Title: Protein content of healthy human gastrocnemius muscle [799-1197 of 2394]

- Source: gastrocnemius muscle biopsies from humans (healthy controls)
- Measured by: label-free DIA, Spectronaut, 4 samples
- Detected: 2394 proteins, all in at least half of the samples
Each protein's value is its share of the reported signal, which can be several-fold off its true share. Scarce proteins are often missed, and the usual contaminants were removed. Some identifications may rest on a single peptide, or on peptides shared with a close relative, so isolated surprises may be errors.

Cytochrome c oxidase subunit 8A, mitochondrial (COX8A): 44 ppm; Cysteine and glycine-rich protein 1 (CSRP1): 44 ppm; Acetyl-CoA carboxylase 2 (ACACB): 44 ppm; Spectrin beta chain, non-erythrocytic 1 (SPTBN1): 44 ppm; Triadin (TRDN): 44 ppm; Glucose-6-phosphate exchanger SLC37A4 (SLC37A4): 44 ppm; Isopentenyl-diphosphate delta-isomerase 2 (IDI2): 44 ppm; COMM domain-containing protein 1 (COMMD1): 44 ppm; NADH dehydrogenase [ubiquinone] 1 beta subcomplex subunit 5, mitochondrial (NDUFB5): 44 ppm; Profilin-2 (PFN2): 44 ppm; Large ribosomal subunit protein uL22 (RPL17): 44 ppm; Beta-parvin (PARVB): 44 ppm; Insulin-like growth factor-binding protein complex acid labile subunit (IGFALS): 44 ppm; Ras-related protein Rab-5A (RAB5A): 44 ppm; Proteasome subunit alpha type-5 (PSMA5): 43 ppm; Small ribosomal subunit protein eS1 (RPS3A): 43 ppm; Eukaryotic translation initiation factor 5A-1 (EIF5A): 43 ppm.
Sestrin-1 (SESN1): 43 ppm; Tubulin beta-2A chain (TUBB2A): 43 ppm; Malignant T-cell-amplified sequence 1 (MCTS1): 43 ppm; Enolase-phosphatase E1 (ENOPH1): 43 ppm; Large ribosomal subunit protein eL13 (RPL13): 43 ppm; Tenascin (TNC): 43 ppm; cAMP-dependent protein kinase catalytic subunit alpha (PRKACA): 43 ppm; Macrophage migration inhibitory factor (MIF): 43 ppm; Transcriptional activator protein Pur-alpha (PURA): 43 ppm; Glutamate dehydrogenase 1, mitochondrial (GLUD1): 43 ppm; Sorting nexin-12 (SNX12): 43 ppm; Isoleucine--tRNA ligase, mitochondrial (IARS2): 43 ppm; Ubiquinone biosynthesis monooxygenase COQ6, mitochondrial (COQ6): 43 ppm; Vesicle-associated membrane protein-associated protein A (VAPA): 43 ppm; Isocitrate dehydrogenase [NAD] subunit gamma, mitochondrial (IDH3G): 43 ppm; Mannose-1-phosphate guanylyltransferase catalytic subunit beta (GMPPB): 43 ppm; Serine/threonine-protein phosphatase 2A 56 kDa regulatory subunit alpha isoform (PPP2R5A): 43 ppm.
Proteasome subunit beta type-6 (PSMB6): 43 ppm; Bleomycin hydrolase (BLMH): 42 ppm; Pre-B-cell leukemia transcription factor-interacting protein 1 (PBXIP1): 42 ppm; Proteasome subunit alpha type-2 (PSMA2): 42 ppm; Transgelin-2 (TAGLN2): 42 ppm; NEDD8-conjugating enzyme Ubc12 (UBE2M): 42 ppm; Proteasome subunit beta type-4 (PSMB4): 42 ppm; Proteasome subunit alpha type-4 (PSMA4): 42 ppm; Fibulin-1 (FBLN1): 42 ppm; Voltage-dependent L-type calcium channel subunit alpha-1S (CACNA1S): 42 ppm; AMP deaminase 3 (AMPD3): 41 ppm; LIM and cysteine-rich domains protein 1 (LMCD1): 41 ppm; Heterogeneous nuclear ribonucleoprotein K (HNRNPK): 41 ppm; Plasminogen receptor (KT) (PLGRKT): 41 ppm; Immunoglobulin kappa variable 2-28 (IGKV2-28/IGKV2-40/IGKV2D-40/…): 41 ppm; Tricarboxylate transport protein, mitochondrial (SLC25A1): 41 ppm; Immunoglobulin kappa variable 3-15 (IGKV3-15): 41 ppm.
Aldo-keto reductase family 1 member C3 (AKR1C3): 41 ppm; ADP-ribosylation factor 3 (ARF3/ARF1): 41 ppm; Transgelin (TAGLN): 41 ppm; Cofilin-1 (CFL1): 41 ppm; Delta-sarcoglycan (SGCD): 41 ppm; Bifunctional purine biosynthesis protein ATIC (ATIC): 41 ppm; Small ribosomal subunit protein uS10 (RPS20): 41 ppm; Endonuclease domain-containing 1 protein (ENDOD1): 40 ppm; Ubiquitin thioesterase OTUB1 (OTUB1): 40 ppm; Calcium/calmodulin-dependent protein kinase type II subunit gamma (CAMK2G): 40 ppm; Dual specificity mitogen-activated protein kinase kinase 6 (MAP2K6): 40 ppm; Tryptase beta-2 (TPSB2/TPSAB1): 40 ppm; Ras-related protein Rap-1b (RAP1B): 40 ppm; Carbonyl reductase [NADPH] 1 (CBR1): 40 ppm; Endoplasmin (HSP90B1): 40 ppm; Transmembrane protein 11, mitochondrial (TMEM11): 40 ppm; Large ribosomal subunit protein eL34 (RPL34): 40 ppm.
5'-AMP-activated protein kinase catalytic subunit alpha-1 (PRKAA1): 40 ppm; Calpain small subunit 1 (CAPNS1): 40 ppm; 2-iminobutanoate/2-iminopropanoate deaminase (RIDA): 40 ppm; Immunoglobulin heavy variable 3-9 (IGHV3-9/IGHV3-43D): 40 ppm; Vitronectin (VTN): 40 ppm; Cytochrome c oxidase subunit 7A2, mitochondrial (COX7A2): 39 ppm; Ras-related protein Rab-2A (RAB2A): 39 ppm; T-complex protein 1 subunit eta (CCT7): 39 ppm; Cytochrome b-c1 complex subunit 6, mitochondrial (UQCRH): 39 ppm; Large ribosomal subunit protein eL20 (RPL18A): 39 ppm; Biliverdin reductase A (BLVRA): 39 ppm; Immunoglobulin kappa variable 2-24 (IGKV2-24): 39 ppm; DnaJ homolog subfamily B member 4 (DNAJB4): 39 ppm; Apolipoprotein C-III (APOC3): 39 ppm; Large ribosomal subunit protein uL14 (RPL23): 39 ppm; Quinone oxidoreductase PIG3 (TP53I3): 39 ppm; Leukotriene A-4 hydrolase (LTA4H): 39 ppm.
HLA class I histocompatibility antigen, B alpha chain (HLA-B): 39 ppm; Rho GDP-dissociation inhibitor 1 (ARHGDIA): 39 ppm; Fatty acid synthase (FASN): 39 ppm; Alpha-1B-glycoprotein (A1BG): 39 ppm; Centromere protein F (CENPF): 39 ppm; Microtubule-associated protein tau (MAPT): 39 ppm; Junctional sarcoplasmic reticulum protein 1 (JSRP1): 39 ppm; UV excision repair protein RAD23 homolog B (RAD23B): 38 ppm; Ubiquitin-conjugating enzyme E2 D2 (UBE2D2): 38 ppm; T-complex protein 1 subunit beta (CCT2): 38 ppm; Intermembrane lipid transfer protein VPS13A (VPS13A): 38 ppm; tRNA-dihydrouridine(20) synthase [NAD(P)+]-like (DUS2): 38 ppm; Large ribosomal subunit protein mL43 (MRPL43): 38 ppm; NSFL1 cofactor p47 (NSFL1C): 38 ppm; Proteasome inhibitor PI31 subunit (PSMF1): 38 ppm; Apolipoprotein A-IV (APOA4): 38 ppm; Dynactin subunit 3 (DCTN3): 38 ppm.
Small ribosomal subunit protein eS21 (RPS21): 38 ppm; Lamin-B2 (LMNB2): 38 ppm; E3 ubiquitin-protein ligase CHIP (STUB1): 38 ppm; Branched-chain-amino-acid aminotransferase, mitochondrial (BCAT2): 38 ppm; Myocilin (MYOC): 38 ppm; Bisphosphoglycerate mutase (BPGM): 38 ppm; Small ribosomal subunit protein eS19 (RPS19): 37 ppm; Guanine nucleotide-binding protein G(s) subunit alpha isoforms short (GNAS): 37 ppm; Coiled-coil-helix-coiled-coil-helix domain-containing protein 2 (CHCHD2): 37 ppm; Clusterin (CLU): 37 ppm; Voltage-dependent L-type calcium channel subunit beta-1 (CACNB1): 37 ppm; Thymidine phosphorylase (TYMP): 37 ppm; T-complex protein 1 subunit zeta-2 (CCT6B): 37 ppm; DNA damage-binding protein 1 (DDB1): 37 ppm; NAD(P)H-hydrate epimerase (NAXE): 37 ppm; D-glutamate cyclase, mitochondrial (DGLUCY): 37 ppm; Activated RNA polymerase II transcriptional coactivator p15 (SUB1): 37 ppm.
T-complex protein 1 subunit epsilon (CCT5): 37 ppm; Ubiquilin-1 (UBQLN1): 37 ppm; Growth hormone-inducible transmembrane protein (GHITM): 37 ppm; Complement factor B (CFB): 37 ppm; Protein disulfide-isomerase A3 (PDIA3): 37 ppm; Cytochrome b5 type B (CYB5B): 36 ppm; Aspartate--tRNA ligase, cytoplasmic (DARS1): 36 ppm; Ras GTPase-activating protein 4 (RASA4): 36 ppm; Immunoglobulin heavy constant mu (IGHM): 36 ppm; Nurim (NRM): 36 ppm; Myeloid-derived growth factor (MYDGF): 36 ppm; Polyadenylate-binding protein 4 (PABPC4): 36 ppm; Ras-related protein Rab-23 (RAB23): 36 ppm; S-phase kinase-associated protein 1 (SKP1): 36 ppm; Ubiquitin-associated domain-containing protein 2 (UBAC2): 36 ppm; Complement C1q subcomponent subunit B (C1QB): 36 ppm; Calcium-binding protein 39 (CAB39): 36 ppm.
Small muscular protein (SMPX): 36 ppm; Eukaryotic initiation factor 4A-I (EIF4A1): 35 ppm; Aldehyde dehydrogenase family 3 member A2 (ALDH3A2): 35 ppm; Plasma protease C1 inhibitor (SERPING1): 35 ppm; Translation machinery-associated protein 7 (TMA7): 35 ppm; Translationally-controlled tumor protein (TPT1): 35 ppm; Actin-related protein 2 (ACTR2): 35 ppm; Calponin-1 (CNN1): 35 ppm; 5'-AMP-activated protein kinase catalytic subunit alpha-2 (PRKAA2): 35 ppm; Moesin (MSN): 35 ppm; Large ribosomal subunit protein eL19 (RPL19): 35 ppm; Eukaryotic translation initiation factor 2 subunit 1 (EIF2S1): 35 ppm; Septin-2 (SEPTIN2): 35 ppm; Microtubule-associated protein RP/EB family member 3 (MAPRE3): 35 ppm; mRNA turnover protein 4 homolog (MRTO4): 34 ppm; ADP-ribosylation factor 5 (ARF5): 34 ppm; Histone-lysine N-methyltransferase SETD7 (SETD7): 34 ppm.
Serine/threonine-protein phosphatase PP1-beta catalytic subunit (PPP1CB): 34 ppm; Hyaluronan and proteoglycan link protein 1 (HAPLN1): 34 ppm; Large ribosomal subunit protein uL29 (RPL35): 34 ppm; 3'-5' RNA nuclease TATDN2 (TATDN2): 34 ppm; X-ray repair cross-complementing protein 5 (XRCC5): 34 ppm; Protein AMBP (AMBP): 34 ppm; Clathrin heavy chain 1 (CLTC): 34 ppm; B-cell receptor-associated protein 31 (BCAP31): 34 ppm; Beta-2-glycoprotein 1 (APOH): 34 ppm; COP9 signalosome complex subunit 8 (COPS8): 34 ppm; Protein Wnt-10a (WNT10A): 34 ppm; Leucine-rich repeat-containing protein 2 (LRRC2): 34 ppm; Protein S100-A4 (S100A4): 34 ppm; Myelin basic protein (MBP): 34 ppm; Nexilin (NEXN): 34 ppm; Coagulation factor XIII A chain (F13A1): 34 ppm; Ubiquinone biosynthesis O-methyltransferase, mitochondrial (COQ3): 33 ppm.
Phenylalanine--tRNA ligase alpha subunit (FARSA): 33 ppm; Tubulointerstitial nephritis antigen-like (TINAGL1): 33 ppm; Trimethyllysine dioxygenase, mitochondrial (TMLHE): 33 ppm; Cell division control protein 42 homolog (CDC42): 33 ppm; Erlin-2 (ERLIN2): 33 ppm; Mitogen-activated protein kinase 14 (MAPK14): 33 ppm; Retinal dehydrogenase 2 (ALDH1A2): 33 ppm; Smoothelin-like protein 2 (SMTNL2): 33 ppm; Vacuolar protein sorting-associated protein 4A (VPS4A): 33 ppm; Voltage-dependent calcium channel gamma-6 subunit (CACNG6): 33 ppm; Cullin-associated NEDD8-dissociated protein 2 (CAND2): 33 ppm; Isovaleryl-CoA dehydrogenase, mitochondrial (IVD): 33 ppm; FRAS1-related extracellular matrix protein 2 (FREM2): 33 ppm; Intermembrane lipid transfer protein VPS13C (VPS13C): 33 ppm; Inositol monophosphatase 1 (IMPA1): 33 ppm; Tripeptidyl-peptidase 1 (TPP1): 33 ppm; Glyoxalase domain-containing protein 4 (GLOD4): 33 ppm.
Ras-related protein Rab-6A (RAB6A): 32 ppm; Maleylacetoacetate isomerase (GSTZ1): 32 ppm; Ribosyldihydronicotinamide dehydrogenase [quinone] (NQO2): 32 ppm; Mannose-6-phosphate isomerase (MPI): 32 ppm; 6-phosphogluconate dehydrogenase, decarboxylating (PGD): 32 ppm; General vesicular transport factor p115 (USO1): 32 ppm; NBAS subunit of NRZ tethering complex (NBAS): 32 ppm; Protein S100-A9 (S100A9): 32 ppm; LIM domain only protein 7 (LMO7): 32 ppm; Prefoldin subunit 6 (PFDN6): 32 ppm; Transmembrane anterior posterior transformation protein 1 homolog (TAPT1): 32 ppm; RNA-binding motif protein, X chromosome (RBMX): 32 ppm; Immunoglobulin heavy variable 3-72 (IGHV3-72): 32 ppm; Acidic leucine-rich nuclear phosphoprotein 32 family member A (ANP32A): 32 ppm; 26S proteasome non-ATPase regulatory subunit 14 (PSMD14): 32 ppm; High mobility group protein B1 (HMGB1): 32 ppm; Large ribosomal subunit protein P1 (RPLP1): 32 ppm.
Staphylococcal nuclease domain-containing protein 1 (SND1): 32 ppm; Aminoacylase-1 (ACY1): 32 ppm; 14-3-3 protein eta (YWHAH): 32 ppm; Heme-binding protein 1 (HEBP1): 32 ppm; Alcohol dehydrogenase 1C (ADH1C): 32 ppm; Malectin (MLEC): 31 ppm; Alpha-aminoadipic semialdehyde dehydrogenase (ALDH7A1): 31 ppm; T-complex protein 1 subunit delta (CCT4): 31 ppm; Mast cell carboxypeptidase A (CPA3): 31 ppm; Crk-like protein (CRKL): 31 ppm; Collagen alpha-1(XVIII) chain (COL18A1): 31 ppm; Transcription factor A, mitochondrial (TFAM): 31 ppm; Immunoglobulin lambda variable 3-9 (IGLV3-9/IGLV3-21): 31 ppm; Autophagy-related protein 16-1 (ATG16L1): 31 ppm; Transforming protein RhoA (RHOA): 31 ppm; Reticulocalbin-3 (RCN3): 31 ppm; Serine/arginine-rich splicing factor 3 (SRSF3): 31 ppm.
Enoyl-CoA delta isomerase 2 (ECI2): 31 ppm; Alpha-sarcoglycan (SGCA): 31 ppm; Small ubiquitin-related modifier 2 (SUMO2): 31 ppm; T-complex protein 1 subunit gamma (CCT3): 31 ppm; Protein arginine N-methyltransferase 1 (PRMT1): 31 ppm; Large ribosomal subunit protein eL36 (RPL36): 31 ppm; Polyribonucleotide nucleotidyltransferase 1, mitochondrial (PNPT1): 31 ppm; Collagen alpha-1(V) chain (COL5A1): 31 ppm; Cathepsin B (CTSB): 31 ppm; Chloride intracellular channel protein 5 (CLIC5): 31 ppm; Microtubule-associated protein 4 (MAP4): 31 ppm; Immunoglobulin heavy variable 5-51 (IGHV5-51): 31 ppm; Ras suppressor protein 1 (RSU1): 31 ppm; Atlastin-3 (ATL3): 31 ppm; Perilipin-3 (PLIN3): 30 ppm; NIF3-like protein 1 (NIF3L1): 30 ppm; Prostaglandin E synthase 2 (PTGES2): 30 ppm.
Isocitrate dehydrogenase [NAD] subunit beta, mitochondrial (IDH3B): 30 ppm; Musculoskeletal embryonic nuclear protein 1 (MUSTN1): 30 ppm; Immunoglobulin heavy variable 4-61 (IGHV4-61/IGHV4-39/IGHV4-59/…): 30 ppm; Mitochondrial pyruvate carrier 2 (MPC2): 30 ppm; Myeloid-associated differentiation marker (MYADM): 30 ppm; Dual specificity mitogen-activated protein kinase kinase 1 (MAP2K1): 30 ppm; Dihydropyrimidinase-related protein 2 (DPYSL2): 30 ppm; Acyl-coenzyme A thioesterase 9, mitochondrial (ACOT9): 30 ppm; Translocator protein (TSPO): 30 ppm; Endoplasmic reticulum resident protein 29 (ERP29): 30 ppm; Mitochondrial fission 1 protein (FIS1): 30 ppm; Collagen alpha-1(IV) chain (COL4A1): 30 ppm; NADP-dependent malic enzyme (ME1): 30 ppm; Protein CLEC16A (CLEC16A): 30 ppm; Dynamin-1-like protein (DNM1L): 30 ppm; Immunoglobulin heavy variable 3-74 (IGHV3-74): 30 ppm; Stromal interaction molecule 1 (STIM1): 30 ppm.
Serine/threonine-protein phosphatase 2A 55 kDa regulatory subunit B alpha isoform (PPP2R2A): 30 ppm; Ubiquitin-like FUBI-ribosomal protein eS30 fusion protein (FAU): 30 ppm; Serpin B6 (SERPINB6): 29 ppm; Dystroglycan 1 (DAG1): 29 ppm; Aquaporin-4 (AQP4): 29 ppm; Cadherin-13 (CDH13): 29 ppm; Homer protein homolog 1 (HOMER1): 29 ppm; Microtubule-associated protein 1B (MAP1B): 29 ppm; Ubiquitin-associated protein 2-like (UBAP2L): 29 ppm; Sarcospan (SSPN): 29 ppm; Sorting nexin-3 (SNX3): 29 ppm; Pigment epithelium-derived factor (SERPINF1): 29 ppm; ATP-dependent (S)-NAD(P)H-hydrate dehydratase (NAXD): 29 ppm; 2-hydroxyacyl-CoA lyase 2 (ILVBL): 29 ppm; Peptidyl-prolyl cis-trans isomerase NIMA-interacting 1 (PIN1): 29 ppm; Beta-1-syntrophin (SNTB1): 29 ppm; Ester hydrolase C11orf54 (C11orf54): 29 ppm.
PGC-1 and ERR-induced regulator in muscle protein 1 (PERM1): 29 ppm; Glucosamine-6-phosphate deaminase 1 (GNPDA1): 29 ppm; Nucleosome assembly protein 1-like 4 (NAP1L4): 29 ppm; Proteolipid protein 2 (PLP2): 28 ppm; DnaJ homolog subfamily A member 2 (DNAJA2): 28 ppm; Mitogen-activated protein kinase 1 (MAPK1): 28 ppm; Phospholipid hydroperoxide glutathione peroxidase GPX4 (GPX4): 28 ppm; Large ribosomal subunit protein eL15 (RPL15): 28 ppm; Heterogeneous nuclear ribonucleoprotein A1 (HNRNPA1): 28 ppm; Essential MCU regulator, mitochondrial (SMDT1): 28 ppm; Choline transporter-like protein 2 (SLC44A2): 28 ppm; Voltage-gated potassium channel KCNC1 (KCNC1): 28 ppm; Twinfilin-2 (TWF2): 28 ppm; COP9 signalosome complex subunit 7a (COPS7A): 28 ppm; Ras-related protein Ral-A (RALA): 28 ppm; Signal recognition particle 9 kDa protein (SRP9): 28 ppm; 2-methoxy-6-polyprenyl-1,4-benzoquinol methylase, mitochondrial (COQ5): 28 ppm.
Ecto-ADP-ribosyltransferase 3 (ART3): 28 ppm; Leucine-rich repeat-containing protein 39 (LRRC39): 28 ppm; Platelet basic protein (PPBP): 28 ppm; SUMO-conjugating enzyme UBC9 (UBE2I): 28 ppm; Laminin subunit alpha-5 (LAMA5): 28 ppm; Platelet-activating factor acetylhydrolase IB subunit beta (PAFAH1B1): 28 ppm; Succinate--CoA ligase [GDP-forming] subunit beta, mitochondrial (SUCLG2): 28 ppm; Ubiquitin-like protein NEDD8 (NEDD8): 28 ppm; Glutathione S-transferase theta-2 (GSTT2/GSTT2B): 28 ppm; Diphosphoinositol polyphosphate phosphohydrolase 2 (NUDT4): 28 ppm; Striated muscle preferentially expressed protein kinase (SPEG): 28 ppm; Receptor expression-enhancing protein 5 (REEP5): 28 ppm; Small nuclear ribonucleoprotein Sm D1 (SNRPD1): 28 ppm; N(G),N(G)-dimethylarginine dimethylaminohydrolase 1 (DDAH1): 28 ppm; 14-3-3 protein theta (YWHAQ): 28 ppm; Xin actin-binding repeat-containing protein 2 (XIRP2): 28 ppm; NADPH-dependent 3-demethoxyubiquinone 3-hydroxylase, mitochondrial (COQ7): 28 ppm.
Serine hydroxymethyltransferase, mitochondrial (SHMT2): 28 ppm; Very-long-chain enoyl-CoA reductase (TECR): 28 ppm; Peptidyl-prolyl cis-trans isomerase F, mitochondrial (PPIF): 28 ppm; Serine/threonine-protein phosphatase 2B catalytic subunit beta isoform (PPP3CB): 28 ppm; Protein S100-A8 (S100A8): 28 ppm; 3-mercaptopyruvate sulfurtransferase (MPST): 28 ppm; Kininogen-1 (KNG1): 28 ppm; Serine/threonine-protein phosphatase 2A activator (PTPA): 28 ppm; Phosphoribosylformylglycinamidine synthase (PFAS): 28 ppm; Adenosine 5'-monophosphoramidase HINT2 (HINT2): 27 ppm; Neurocalcin-delta (NCALD): 27 ppm; C4b-binding protein alpha chain (C4BPA): 27 ppm; Dehydrogenase/reductase SDR family member 7B (DHRS7B): 27 ppm; Protein SET (SET): 27 ppm; Inter-alpha-trypsin inhibitor heavy chain H4 (ITIH4): 27 ppm; Kallistatin (SERPINA4): 27 ppm; Dehydrogenase/reductase SDR family member 7C (DHRS7C): 27 ppm.
Heat shock 70 kDa protein 4 (HSPA4): 27 ppm; Calpain-2 catalytic subunit (CAPN2): 27 ppm; ADP-ribosylation factor 6 (ARF6): 27 ppm; 26S proteasome non-ATPase regulatory subunit 8 (PSMD8): 27 ppm; Glutathione S-transferase kappa 1 (GSTK1): 27 ppm; Barrier-to-autointegration factor (BANF1): 27 ppm; Immunoglobulin-like and fibronectin type III domain-containing protein 1 (IGFN1): 27 ppm; Nesprin-2 (SYNE2): 27 ppm; Gamma-sarcoglycan (SGCG): 27 ppm; Chloride intracellular channel protein 1 (CLIC1): 27 ppm; BTB/POZ domain-containing protein KCTD12 (KCTD12): 27 ppm; Nebulin-related-anchoring protein (NRAP): 27 ppm; Immunoglobulin heavy variable 1-2 (IGHV1-2): 27 ppm; Collagen alpha-1(XXI) chain (COL21A1): 27 ppm; Leucine-rich alpha-2-glycoprotein (LRG1): 27 ppm; Unconventional myosin-Ic (MYO1C): 27 ppm; Transmembrane protein 143 (TMEM143): 27 ppm.
NADPH:adrenodoxin oxidoreductase, mitochondrial (FDXR): 27 ppm; Eukaryotic translation initiation factor 5 (EIF5): 27 ppm; Peptidyl-prolyl cis-trans isomerase B (PPIB): 27 ppm; L-2-hydroxyglutarate dehydrogenase, mitochondrial (L2HGDH): 27 ppm; Carnitine O-palmitoyltransferase 2, mitochondrial (CPT2): 27 ppm; Adenosylhomocysteinase 3 (AHCYL2): 27 ppm; Fibronectin (FN1): 27 ppm; Phosphatidylinositol 4-kinase alpha (PI4KA): 27 ppm; Importin subunit beta-1 (KPNB1): 26 ppm; RNA 3'-terminal phosphate cyclase (RTCA): 26 ppm; Sarcolemmal membrane-associated protein (SLMAP): 26 ppm; Large ribosomal subunit protein mL38 (MRPL38): 26 ppm; Troponin I, cardiac muscle (TNNI3): 26 ppm; Catechol O-methyltransferase (COMT): 26 ppm; Heterogeneous nuclear ribonucleoprotein A3 (HNRNPA3): 26 ppm; Protein S100-A6 (S100A6): 26 ppm; Serine/arginine-rich splicing factor 7 (SRSF7): 26 ppm.
CXXC motif containing zinc binding protein (CZIB): 26 ppm; Protein-glutamine gamma-glutamyltransferase 2 (TGM2): 26 ppm; Vesicle-fusing ATPase (NSF): 26 ppm; Vigilin (HDLBP): 26 ppm; Annexin A1 (ANXA1): 26 ppm; Sodium/potassium-transporting ATPase subunit alpha-1 (ATP1A1): 26 ppm; Trimeric intracellular cation channel type B (TMEM38B): 26 ppm; Zinc-alpha-2-glycoprotein (AZGP1): 26 ppm; N-acetyltaurine hydrolase (PTER): 26 ppm; Dolichyl-diphosphooligosaccharide--protein glycosyltransferase subunit 2 (RPN2): 26 ppm; Very-long-chain (3R)-3-hydroxyacyl-CoA dehydratase 1 (HACD1): 26 ppm; Nicotinamide phosphoribosyltransferase (NAMPT): 26 ppm; Calumenin (CALU): 26 ppm; Methylcrotonoyl-CoA carboxylase beta chain, mitochondrial (MCCC2): 26 ppm; Hydroxymethylglutaryl-CoA lyase, mitochondrial (HMGCL): 26 ppm; Methylmalonyl-CoA epimerase, mitochondrial (MCEE): 26 ppm; Mammalian ependymin-related protein 1 (EPDR1): 26 ppm.
N-acylneuraminate cytidylyltransferase (CMAS): 26 ppm; 26S proteasome non-ATPase regulatory subunit 3 (PSMD3): 26 ppm; Cytoplasmic dynein 1 heavy chain 1 (DYNC1H1): 26 ppm; Ubiquitin-associated domain-containing protein 1 (UBAC1): 26 ppm; Methyl-CpG-binding protein 2 (MECP2): 26 ppm; Thioredoxin domain-containing protein 17 (TXNDC17): 26 ppm; Microfibrillar-associated protein 5 (MFAP5): 26 ppm; GTPase HRas (HRAS): 26 ppm; Succinate dehydrogenase cytochrome b560 subunit, mitochondrial (SDHC): 26 ppm; Immunoglobulin heavy constant alpha 2 (IGHA2): 26 ppm; Heterogeneous nuclear ribonucleoprotein H2 (HNRNPH2): 25 ppm; Developmentally-regulated GTP-binding protein 2 (DRG2): 25 ppm; Complement component C9 (C9): 25 ppm; Angiopoietin-related protein 7 (ANGPTL7): 25 ppm; Tubulin beta-1 chain (TUBB1): 25 ppm; Eukaryotic translation initiation factor 3 subunit B (EIF3B): 25 ppm; Integrin beta-1 (ITGB1): 25 ppm.
Protein S100-A13 (S100A13): 25 ppm; Cell surface glycoprotein MUC18 (MCAM): 25 ppm; NADH-ubiquinone oxidoreductase chain 6 (MT-ND6): 25 ppm; Quinone oxidoreductase (CRYZ): 25 ppm; Non-POU domain-containing octamer-binding protein (NONO): 25 ppm; Serum amyloid A-4 protein (SAA4): 25 ppm; Ras GTPase-activating protein-binding protein 2 (G3BP2): 25 ppm; Copper homeostasis protein cutC homolog (CUTC): 25 ppm.